# CHLRE_17g718950v5 (Ribulose bisphosphate carboxylase/oxygenase activase, chloroplastic) in Chlamydomonas reinhardtii

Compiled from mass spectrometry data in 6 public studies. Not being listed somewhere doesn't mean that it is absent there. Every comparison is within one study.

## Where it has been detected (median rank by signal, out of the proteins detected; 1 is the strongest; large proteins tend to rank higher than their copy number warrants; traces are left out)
  cultured cells — rank 3700 of 6200 (4 studies, 2300 to 4600)

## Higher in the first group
  Chlamydomonas reinhardtii cells | stt7 knockout vs wild type | 2x (n=4)

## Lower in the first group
  Chlamydomonas reinhardtii CC-4349 cells grown photoautotrophically | very low CO2 (24 h) vs high CO2, in wild type | 1.7x (n=6)

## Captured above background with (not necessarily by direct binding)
  anti-HA pull-downs of plastid ribosomes (uL5c-HA) from Chlamydomonas reinhardtii CC-1690 cells vs anti-HA pull-downs from Chlamydomonas reinhardtii CC-1690 cells without HA-tagged protein | uL5c-HA pull-down vs untagged control, both at 25 °C | 11x (n=3)
  anti-HA pull-downs of plastid ribosomes (uL5c-HA) from Chlamydomonas reinhardtii CC-1690 cells vs anti-HA pull-downs from Chlamydomonas reinhardtii CC-1690 cells without HA-tagged protein | uL5c-HA pull-down vs untagged control, both after 180 min at 40 °C | quantified only in L5-HA 180 min heat (n=3)